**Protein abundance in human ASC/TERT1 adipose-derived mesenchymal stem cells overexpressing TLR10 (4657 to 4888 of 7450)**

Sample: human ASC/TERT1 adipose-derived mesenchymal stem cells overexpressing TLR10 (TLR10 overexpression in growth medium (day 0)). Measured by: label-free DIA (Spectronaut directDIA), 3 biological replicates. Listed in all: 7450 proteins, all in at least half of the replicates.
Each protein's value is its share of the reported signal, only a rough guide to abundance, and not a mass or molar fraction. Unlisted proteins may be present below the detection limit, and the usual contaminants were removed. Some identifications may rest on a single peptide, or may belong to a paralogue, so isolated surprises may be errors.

tRNA (guanine-N(7)-)-methyltransferase (METTL1) [Q9UBP6]: 11 ppm; Clustered mitochondria protein homolog (CLUH) [O75153]: 11 ppm; Polyhomeotic-like protein 3 (PHC3) [Q8NDX5]: 11 ppm; Ras-related protein Rab-31 (RAB31) [Q13636]: 11 ppm; Telomerase protein component 1 (TEP1) [Q99973]: 11 ppm; cGMP-specific 3',5'-cyclic phosphodiesterase (PDE5A) [O76074]: 11 ppm; Large ribosomal subunit protein mL66 (MRPS18A) [Q9NVS2]: 11 ppm; Interferon-related developmental regulator 2 (IFRD2) [Q12894]: 11 ppm; Nucleosome assembly protein 1-like 5 (NAP1L5) [Q96NT1]: 11 ppm; Ubiquitin-protein ligase E3B (UBE3B) [Q7Z3V4]: 11 ppm; Zinc finger protein 330 (ZNF330) [Q9Y3S2]: 11 ppm; Phosphatidylinositol 4-phosphate 5-kinase type-1 alpha (PIP5K1A) [Q99755]: 11 ppm; Mitochondrial carnitine/acylcarnitine carrier protein (SLC25A20) [O43772]: 11 ppm; Serine/threonine-protein kinase SIK2 (SIK2) [Q9H0K1]: 11 ppm; ATP synthase subunit s, mitochondrial (DMAC2L) [Q99766]: 11 ppm; Coiled-coil domain-containing protein 80 (CCDC80) [Q76M96]: 11 ppm; Acylphosphatase-2 (ACYP2) [P14621]: 11 ppm; FERM domain-containing protein 4A (FRMD4A) [Q9P2Q2]: 11 ppm; Cocaine esterase (CES2) [O00748]: 11 ppm; Protein spire homolog 1 (SPIRE1) [Q08AE8]: 11 ppm; Hyccin (HYCC1) [Q9BYI3]: 11 ppm; Mediator of RNA polymerase II transcription subunit 8 (MED8) [Q96G25]: 11 ppm; Putative endoplasmin-like protein (HSP90B2P) [Q58FF3]: 11 ppm; Calpain-5 (CAPN5) [O15484]: 11 ppm; Heat shock 70 kDa protein 12A (HSPA12A) [O43301]: 11 ppm; Homeobox protein Meis1 (MEIS1/MEIS2) [O00470]: 11 ppm; NAD(P)H oxidoreductase RTN4IP1, mitochondrial (RTN4IP1) [Q8WWV3]: 11 ppm; Kinesin-like protein KIF3A (KIF3A) [Q9Y496]: 11 ppm.
Receptor-type tyrosine-protein phosphatase F (PTPRF) [P10586]: 11 ppm; Serine/threonine-protein kinase Nek6 (NEK6) [Q9HC98]: 11 ppm; Ephrin type-A receptor 2 (EPHA2) [P29317]: 11 ppm; DENN domain-containing protein 4C (DENND4C) [Q5VZ89]: 11 ppm; Spliceosome-associated protein CWC27 homolog (CWC27) [Q6UX04]: 11 ppm; Programmed cell death 1 ligand 1 (CD274) [Q9NZQ7]: 11 ppm; E3 ubiquitin-protein ligase AMFR (AMFR) [Q9UKV5]: 11 ppm; Uncharacterized protein FAM241A (FAM241A) [Q8N8J7]: 11 ppm; Receptor-type tyrosine-protein phosphatase S (PTPRS) [Q13332]: 11 ppm; Protein TANC2 (TANC2) [Q9HCD6]: 11 ppm; Phosphatidylinositol 3-kinase regulatory subunit alpha (PIK3R1) [P27986]: 11 ppm; Tight junction-associated protein 1 (TJAP1) [Q5JTD0]: 11 ppm; Transcriptional repressor p66-alpha (GATAD2A) [Q86YP4]: 11 ppm; Protein WWC3 (WWC3) [Q9ULE0]: 11 ppm; Transcription elongation factor A N-terminal and central domain-containing protein 2 (TCEANC2) [Q96MN5]: 11 ppm; Secernin-3 (SCRN3) [Q0VDG4]: 11 ppm; DDB1- and CUL4-associated factor 13 (DCAF13) [Q9NV06]: 11 ppm; Cip1-interacting zinc finger protein (CIZ1) [Q9ULV3]: 11 ppm; Pericentriolar material 1 protein (PCM1) [Q15154]: 11 ppm; E3 ubiquitin-protein ligase ARIH2 (ARIH2) [O95376]: 11 ppm; YTH domain-containing protein 1 (YTHDC1) [Q96MU7]: 11 ppm; CUB and sushi domain-containing protein 2 (CSMD2) [Q7Z408]: 11 ppm; BAG family molecular chaperone regulator 4 (BAG4) [O95429]: 11 ppm; E3 SUMO-protein ligase CBX4 (CBX4) [O00257]: 11 ppm; Urokinase plasminogen activator surface receptor (PLAUR) [Q03405]: 11 ppm; Peripheral plasma membrane protein CASK (CASK) [O14936]: 11 ppm; Transcription factor JunD (JUND) [P17535]: 11 ppm; Calcium/calmodulin-dependent protein kinase type IV (CAMK4) [Q16566]: 11 ppm.
Wings apart-like protein homolog (WAPL) [Q7Z5K2]: 11 ppm; Glycerol-3-phosphate acyltransferase 4 (GPAT4) [Q86UL3]: 11 ppm; Complement C1r subcomponent (C1R) [P00736]: 11 ppm; ER degradation-enhancing alpha-mannosidase-like protein 3 (EDEM3) [Q9BZQ6]: 11 ppm; Repressor of RNA polymerase III transcription MAF1 homolog (MAF1) [Q9H063]: 11 ppm; OTU domain-containing protein 7B (OTUD7B) [Q6GQQ9]: 11 ppm; Transcription initiation factor IIA subunit 1 (GTF2A1) [P52655]: 11 ppm; Reticulon-2 (RTN2) [O75298]: 11 ppm; Vacuolar protein sorting-associated protein 41 homolog (VPS41) [P49754]: 11 ppm; MTOR-associated protein MEAK7 (MEAK7) [Q6P9B6]: 11 ppm; Protein AAR2 homolog (AAR2) [Q9Y312]: 11 ppm; Dymeclin (DYM) [Q7RTS9]: 11 ppm; Activin receptor type-1 (ACVR1) [Q04771]: 11 ppm; CREB-regulated transcription coactivator 3 (CRTC3) [Q6UUV7]: 11 ppm; DNA polymerase delta subunit 4 (POLD4) [Q9HCU8]: 11 ppm; ADP-ribosylation factor-binding protein GGA1 (GGA1) [Q9UJY5]: 11 ppm; Serine/threonine-protein phosphatase 2A 56 kDa regulatory subunit beta isoform (PPP2R5B) [Q15173]: 11 ppm; Retinaldehyde dehydrogenase 3 (ALDH1A3) [P47895]: 11 ppm; WD repeat-containing protein 54 (WDR54) [Q9H977]: 11 ppm; Methylenetetrahydrofolate reductase (NADPH) (MTHFR) [P42898]: 11 ppm; Selenoprotein S (SELENOS) [Q9BQE4]: 11 ppm; GDP-Man:Man(3)GlcNAc(2)-PP-Dol alpha-1,2-mannosyltransferase (ALG11) [Q2TAA5]: 11 ppm; Mediator of RNA polymerase II transcription subunit 16 (MED16) [Q9Y2X0]: 11 ppm; MAP/microtubule affinity-regulating kinase 3 (MARK3) [P27448]: 11 ppm; Atrial natriuretic peptide receptor 2 (NPR2) [P20594]: 11 ppm; ATP-dependent zinc metalloprotease YME1L1 (YME1L1) [Q96TA2]: 11 ppm; Upstream stimulatory factor 2 (USF2) [Q15853]: 11 ppm; Protein FAM133B (FAM133B/FAM133A) [Q5BKY9]: 11 ppm.
DNA-directed RNA polymerase I subunit RPA1 (POLR1A) [O95602]: 11 ppm; Cytochrome c oxidase assembly factor 6 homolog (COA6) [Q5JTJ3]: 11 ppm; Coiled-coil domain-containing protein 91 (CCDC91) [Q7Z6B0]: 11 ppm; Serine palmitoyltransferase 2 (SPTLC2) [O15270]: 11 ppm; Protein TMED8 (TMED8) [Q6PL24]: 11 ppm; N-acetylgalactosaminyltransferase 7 (GALNT7) [Q86SF2]: 11 ppm; Glutamyl-tRNA(Gln) amidotransferase subunit A, mitochondrial (QRSL1) [Q9H0R6]: 11 ppm; Kinesin-like protein KIF3B (KIF3B) [O15066]: 11 ppm; Tumor necrosis factor receptor superfamily member 12A (TNFRSF12A) [Q9NP84]: 11 ppm; Rho GTPase-activating protein 10 (ARHGAP10) [A1A4S6]: 11 ppm; Selenide, water dikinase 2 (SEPHS2) [Q99611]: 11 ppm; Ubiquitin-conjugating enzyme E2 J1 (UBE2J1) [Q9Y385]: 11 ppm; BOS complex subunit NOMO1 (NOMO1) [Q15155]: 11 ppm; Ubiquitin carboxyl-terminal hydrolase 16 (USP16) [Q9Y5T5]: 11 ppm; Lysosomal-trafficking regulator (LYST) [Q99698]: 11 ppm; Non-structural maintenance of chromosomes element 3 homolog (NSMCE3) [Q96MG7]: 11 ppm; LYR motif-containing protein 4 (LYRM4) [Q9HD34]: 11 ppm; 5-azacytidine-induced protein 2 (AZI2) [Q9H6S1]: 11 ppm; Diphthine--ammonia ligase (DPH6) [Q7L8W6]: 11 ppm; Branched-chain alpha-ketoacid dehydrogenase kinase (BCKDK) [O14874]: 11 ppm; Frizzled-7 (FZD7) [O75084]: 11 ppm; Dual E2 ubiquitin-conjugating enzyme/E3 ubiquitin-protein ligase BIRC6 (BIRC6) [Q9NR09]: 11 ppm; Zinc finger FYVE domain-containing protein 1 (ZFYVE1) [Q9HBF4]: 11 ppm; Twisted gastrulation protein homolog 1 (TWSG1) [Q9GZX9]: 11 ppm; Protein jagunal homolog 1 (JAGN1) [Q8N5M9]: 11 ppm; Kinesin heavy chain isoform 5C (KIF5C) [O60282]: 11 ppm; AT-rich interactive domain-containing protein 2 (ARID2) [Q68CP9]: 11 ppm; Excitatory amino acid transporter 1 (SLC1A3) [P43003]: 11 ppm.
Cytospin-B (SPECC1) [Q5M775]: 11 ppm; C2 domain-containing protein 2 (C2CD2) [Q9Y426]: 11 ppm; NADH dehydrogenase [ubiquinone] 1 beta subcomplex subunit 6 (NDUFB6) [O95139]: 11 ppm; Neurofibromin (NF1) [P21359]: 11 ppm; Laminin subunit alpha-2 (LAMA2) [P24043]: 11 ppm; RING finger protein unkempt homolog (UNK) [Q9C0B0]: 11 ppm; UDP-glucuronic acid decarboxylase 1 (UXS1) [Q8NBZ7]: 11 ppm; G protein-activated inward rectifier potassium channel 2 (KCNJ6) [P48051]: 11 ppm, detected in 2 of 3; UPF0729 protein C18orf32 (C18orf32) [Q8TCD1]: 11 ppm; TNF receptor-associated factor 2 (TRAF2) [Q12933]: 11 ppm; High mobility group nucleosome-binding domain-containing protein 3 (HMGN3) [Q15651]: 11 ppm; EEF1A lysine methyltransferase 2 (EEF1AKMT2) [Q5JPI9]: 11 ppm; Glucocorticoid modulatory element-binding protein 2 (GMEB2) [Q9UKD1]: 11 ppm; Ankyrin repeat and EF-hand domain-containing protein 1 (ANKEF1) [Q9NU02]: 11 ppm; F-box only protein 7 (FBXO7) [Q9Y3I1]: 11 ppm; Choline/ethanolaminephosphotransferase 1 (CEPT1) [Q9Y6K0]: 11 ppm; Nuclear envelope integral membrane protein 1 (NEMP1) [O14524]: 11 ppm; Katanin p60 ATPase-containing subunit A1 (KATNA1) [O75449]: 11 ppm; Tumor necrosis factor alpha-induced protein 8-like protein 1 (TNFAIP8L1) [Q8WVP5]: 11 ppm; Reticulophagy regulator 3 (RETREG3) [Q86VR2]: 11 ppm; Nebulin (NEB) [P20929]: 11 ppm; Insulin-like growth factor 1 receptor (IGF1R) [P08069]: 11 ppm; Proteasome activator complex subunit 4 (PSME4) [Q14997]: 11 ppm; DNA-directed RNA polymerases I, II, and III subunit RPABC3 (POLR2H) [P52434]: 11 ppm; Charged multivesicular body protein 6 (CHMP6) [Q96FZ7]: 11 ppm; Endosialin (CD248) [Q9HCU0]: 11 ppm; Stromal membrane-associated protein 1 (SMAP1) [Q8IYB5]: 11 ppm; Enoyl-CoA hydratase domain-containing protein 2, mitochondrial (ECHDC2) [Q86YB7]: 11 ppm.
Glutaminyl-peptide cyclotransferase-like protein (QPCTL) [Q9NXS2]: 11 ppm; Transmembrane protein 128 (TMEM128) [Q5BJH2]: 11 ppm, detected in 2 of 3; Deoxynucleotidyltransferase terminal-interacting protein 1 (DNTTIP1) [Q9H147]: 11 ppm; Cysteine protease ATG4B (ATG4B) [Q9Y4P1]: 11 ppm; Pogo transposable element with ZNF domain (POGZ) [Q7Z3K3]: 11 ppm; Tumor necrosis factor alpha-induced protein 3 (TNFAIP3) [P21580]: 11 ppm; Cholinesterase (BCHE) [P06276]: 11 ppm; Large ribosomal subunit protein mL65 (MRPS30) [Q9NP92]: 11 ppm; Uridine phosphorylase 1 (UPP1) [Q16831]: 11 ppm; E3 ubiquitin-protein ligase CBL-B (CBLB) [Q13191]: 11 ppm; Ceramide synthase 2 (CERS2) [Q96G23]: 10 ppm; Inactive serine protease PAMR1 (PAMR1) [Q6UXH9]: 10 ppm; Mitochondrial inner membrane m-AAA protease component paraplegin (SPG7) [Q9UQ90]: 10 ppm; Integral membrane protein GPR180 (GPR180) [Q86V85]: 10 ppm; Hepatoma-derived growth factor-related protein 3 (HDGFL3) [Q9Y3E1]: 10 ppm; Transport and Golgi organization protein 2 homolog (TANGO2) [Q6ICL3]: 10 ppm; Coiled-coil-helix-coiled-coil-helix domain-containing protein 5 (CHCHD5) [Q9BSY4]: 10 ppm; Ferredoxin-2, mitochondrial (FDX2) [Q6P4F2]: 10 ppm; Ubiquitin carboxyl-terminal hydrolase 48 (USP48) [Q86UV5]: 10 ppm; Neutral amino acid transporter 9 (SLC38A9) [Q8NBW4]: 10 ppm; TLE family member 5 (TLE5) [Q08117]: 10 ppm; Mitochondrial import inner membrane translocase subunit Tim10 B (TIMM10B) [Q9Y5J6]: 10 ppm; AT-rich interactive domain-containing protein 5B (ARID5B) [Q14865]: 10 ppm; MyoD family inhibitor domain-containing protein (MDFIC) [Q9P1T7]: 10 ppm; Oviduct-specific glycoprotein (OVGP1) [Q12889]: 10 ppm, detected in 2 of 3; Proliferation marker protein Ki-67 (MKI67) [P46013]: 10 ppm; Uncharacterized protein C6orf47 (C6orf47) [O95873]: 10 ppm; Mitochondrial fission regulator 1 (MTFR1) [Q15390]: 10 ppm.
Transcription factor 4 (TCF4) [P15884]: 10 ppm; Beta-1,3-galactosyltransferase 6 (B3GALT6) [Q96L58]: 10 ppm; Glutamyl-tRNA(Gln) amidotransferase subunit B, mitochondrial (GATB) [O75879]: 10 ppm; Serine/threonine-protein kinase SMG1 (SMG1) [Q96Q15]: 10 ppm; Regulator of G-protein signaling 22 (RGS22) [Q8NE09]: 10 ppm; Cytochrome c oxidase subunit 7B, mitochondrial (COX7B) [P24311]: 10 ppm; H/ACA ribonucleoprotein complex non-core subunit NAF1 (NAF1) [Q96HR8]: 10 ppm; Ribonuclease T2 (RNASET2) [O00584]: 10 ppm; Folylpolyglutamate synthase, mitochondrial (FPGS) [Q05932]: 10 ppm; Protein FAM234A (FAM234A) [Q9H0X4]: 10 ppm; Pseudouridylate synthase TRUB1 (TRUB1) [Q8WWH5]: 10 ppm; Complement factor H (CFH) [P08603]: 10 ppm; UPF0688 protein C1orf174 (C1orf174) [Q8IYL3]: 10 ppm; RNA-binding protein 5 (RBM5) [P52756]: 10 ppm; General transcription factor 3C polypeptide 2 (GTF3C2) [Q8WUA4]: 10 ppm; Mediator of DNA damage checkpoint protein 1 (MDC1) [Q14676]: 10 ppm; Protein kinase C and casein kinase substrate in neurons protein 3 (PACSIN3) [Q9UKS6]: 10 ppm; Protein maelstrom homolog (MAEL) [Q96JY0]: 10 ppm; Plexin-D1 (PLXND1) [Q9Y4D7]: 10 ppm; Phosphatidylinositol-3,5-bisphosphate 3-phosphatase MTMR2 (MTMR2) [Q13614]: 10 ppm; Diacylglycerol kinase alpha (DGKA) [P23743]: 10 ppm; Ras-related protein Rab-33B (RAB33B) [Q9H082]: 10 ppm; Kinase non-catalytic C-lobe domain-containing protein 1 (KNDC1) [Q76NI1]: 10 ppm; WW domain-containing transcription regulator protein 1 (WWTR1) [Q9GZV5]: 10 ppm; Thymosin beta-15A (TMSB15A/TMSB15B) [P0CG34]: 10 ppm; Plexin-A3 (PLXNA3) [P51805]: 10 ppm; Translation machinery-associated protein 16 (TMA16) [Q96EY4]: 10 ppm; NEDD4-binding protein 1 (N4BP1) [O75113]: 10 ppm.
Pyroglutamyl-peptidase 1 (PGPEP1) [Q9NXJ5]: 10 ppm; Lysophospholipid acyltransferase LPCAT4 (LPCAT4) [Q643R3]: 10 ppm; Rho GTPase-activating protein SYDE1 (SYDE1) [Q6ZW31]: 10 ppm; Ras-related protein Rap-2c (RAP2C) [Q9Y3L5]: 10 ppm; Nesprin-2 (SYNE2) [Q8WXH0]: 10 ppm; Protein FAM180A (FAM180A) [Q6UWF9]: 10 ppm; Protein PIGBOS1 (PIGBOS1) [A0A0B4J2F0]: 10 ppm; Chromodomain-helicase-DNA-binding protein 3 (CHD3) [Q12873]: 10 ppm; Adenylyl cyclase-associated protein 2 (CAP2) [P40123]: 10 ppm; LIX1-like protein (LIX1L) [Q8IVB5]: 10 ppm; Arginine/serine-rich protein PNISR (PNISR) [Q8TF01]: 10 ppm; Collagen and calcium-binding EGF domain-containing protein 1 (CCBE1) [Q6UXH8]: 10 ppm; Ubiquitin carboxyl-terminal hydrolase 11 (USP11) [P51784]: 10 ppm; MORF4 family-associated protein 1 (MRFAP1) [Q9Y605]: 10 ppm; ATP-binding cassette sub-family B member 6 (ABCB6) [Q9NP58]: 10 ppm; Probable thioesterase PNKD (PNKD) [Q8N490]: 10 ppm; Golgin subfamily A member 1 (GOLGA1) [Q92805]: 10 ppm; Holocytochrome c-type synthase (HCCS) [P53701]: 10 ppm; Choline transporter-like protein 2 (SLC44A2) [Q8IWA5]: 10 ppm; Cyclin-K (CCNK) [O75909]: 10 ppm; Integral membrane protein 2C (ITM2C) [Q9NQX7]: 10 ppm; Protein-tyrosine sulfotransferase 2 (TPST2) [O60704]: 10 ppm; Mesoderm induction early response protein 1 (MIER1) [Q8N108]: 10 ppm; Ubiquitin-associated protein 2 (UBAP2) [Q5T6F2]: 10 ppm; Protein SSXT (SS18) [Q15532]: 10 ppm; Phosphatidylinositol-3,5-bisphosphate 3-phosphatase MTMR3 (MTMR3) [Q13615]: 10 ppm; Ankyrin repeat and LEM domain-containing protein 2 (ANKLE2) [Q86XL3]: 10 ppm; SH3 and multiple ankyrin repeat domains protein 2 (SHANK2) [Q9UPX8]: 10 ppm.
Inactive tyrosine-protein kinase transmembrane receptor ROR1 (ROR1) [Q01973]: 10 ppm; Bombesin receptor-activated protein C6orf89 (C6orf89) [Q6UWU4]: 10 ppm; Constitutive coactivator of PPAR-gamma-like protein 2 (FAM120C) [Q9NX05]: 10 ppm; Pleckstrin homology domain-containing family F member 1 (PLEKHF1) [Q96S99]: 10 ppm; E3 ubiquitin-protein ligase RNF113A (RNF113A) [O15541]: 10 ppm; Sorting nexin-33 (SNX33) [Q8WV41]: 10 ppm; Mitochondrial peptide methionine sulfoxide reductase (MSRA) [Q9UJ68]: 10 ppm; Protein FAM177A1 (FAM177A1) [Q8N128]: 10 ppm.